# lolE Lipoprotein releasing system, permease protein, Pseudomonas putida

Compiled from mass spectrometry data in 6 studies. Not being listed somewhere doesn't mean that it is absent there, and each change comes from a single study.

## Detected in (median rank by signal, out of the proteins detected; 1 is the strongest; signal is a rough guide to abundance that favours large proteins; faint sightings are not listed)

- cultured cells  #1300 of 2200 (5 studies, 1200 to 1700)

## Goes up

- engineered Pseudomonas putida KT2440 strain grown in M9 minimal medium; L-malate added to D-alanine vs D-alanine alone: 2.5-fold (n=3)
- Pseudomonas putida KT2440 CRISPRi strains engineered for isoprenol production; CRISPRi PP_0751+PP_4191 vs control strain: 1.5-fold (n=3)

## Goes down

- Pseudomonas putida KT2440 engineered strain 2595; 48 h vs 8 h in deepwell plates: 3-fold (n=3)